## H(+)-exporting diphosphatase (CHLRE_09g394436v5) in Chlamydomonas reinhardtii

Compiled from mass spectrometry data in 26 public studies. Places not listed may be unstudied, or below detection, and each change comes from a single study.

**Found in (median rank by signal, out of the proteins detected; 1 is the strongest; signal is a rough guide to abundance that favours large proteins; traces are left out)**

cultured cells	rank 180 of 2600 (19 studies, middle half 160 to 230)

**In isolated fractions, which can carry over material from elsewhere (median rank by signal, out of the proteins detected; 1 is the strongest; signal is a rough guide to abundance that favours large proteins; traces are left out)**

thylakoids, BN-PAGE gel region	rank 35 of 820 (1 study)
cultured cells, membranes	rank 55 of 1800 (1 study)
cultured cells, lipid droplets	rank 29 of 390 (1 study)
cultured cells, thylakoids	rank 87 of 2200 (1 study)
cultured cells, thylakoid membranes	rank 79 of 1300 (1 study)
cultured cells, extracellular vesicles	rank 110 of 1400 (1 study)
chloroplasts, thylakoid membranes	rank 90 of 380 (1 study)
cilia	rank 230 of 1100 (1 study)